## Bacillus subtilis pxpA, 5-oxoprolinase subunit A

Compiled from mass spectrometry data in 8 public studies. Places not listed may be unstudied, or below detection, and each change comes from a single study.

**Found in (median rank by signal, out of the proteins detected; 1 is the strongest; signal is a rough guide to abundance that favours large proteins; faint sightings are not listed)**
  pellicle biofilm  #530 of 2500 (1 study)
  spores  #730 of 1500 (2 studies, 600 to 860)
  spores and germinating cells  #740 of 1500 (1 study)
  cultured cells  #1100 of 1700 (4 studies, 960 to 1100)

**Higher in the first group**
  transition phase vs late exponential phase, wild type — Bacillus subtilis 168 cells grown in LB — 1.7-fold (n=4)
  transition phase vs late exponential phase, ymcA deletion — Bacillus subtilis 168 cells grown in LB — 1.8-fold (n=4)
  ymcA deletion vs (p)ppGpp0 parent, late exponential phase — Bacillus subtilis 168 cells grown in LB — 1.9-fold (n=4)
  20 h vs 8 h of biofilm growth — pellicle biofilm of Bacillus subtilis NCIB 3610 — 1.9-fold (n=3)